**DYNC1H1, Dynein cytoplasmic 1 heavy chain 1 in Canis lupus [F1PGY9]**

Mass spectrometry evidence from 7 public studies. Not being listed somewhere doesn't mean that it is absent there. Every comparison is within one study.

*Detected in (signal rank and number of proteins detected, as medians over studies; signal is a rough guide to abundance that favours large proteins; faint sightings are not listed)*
- MDCK cells (Canis lupus familiaris with Influenza A virus): rank 61 of 1300 (1 study)
- mammary tumor: rank 82 of 2000 (1 study)
- SI-6 cells (Canis lupus familiaris with Influenza A virus): rank 70 of 1300 (1 study)
- endothelial colony-forming cells: rank 570 of 7200 (1 study)

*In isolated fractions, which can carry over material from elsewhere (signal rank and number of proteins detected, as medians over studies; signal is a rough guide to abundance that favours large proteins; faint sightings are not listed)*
- MDCK cells, extracellular vesicles: rank 110 of 780 (1 study)
- dog uterine stromal cells, extracellular vesicles: rank 240 of 2200 (1 study)
- jejunum, mucus: rank 540 of 3500 (1 study)
- distal colon, mucus: rank 570 of 3600 (1 study)
- proximal colon, mucus: rank 580 of 3200 (1 study)
- ileum, mucus: rank 580 of 3100 (1 study)
- duodenum, mucus: rank 620 of 3300 (1 study)
- cecum, mucus: rank 770 of 2700 (1 study)

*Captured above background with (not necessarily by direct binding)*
- claudin 10b pull-down vs GFP alone, in anti-GFP pull-downs from MDCK-C7 cells expressing tagged human claudins or GFP: 2.3x (n=4)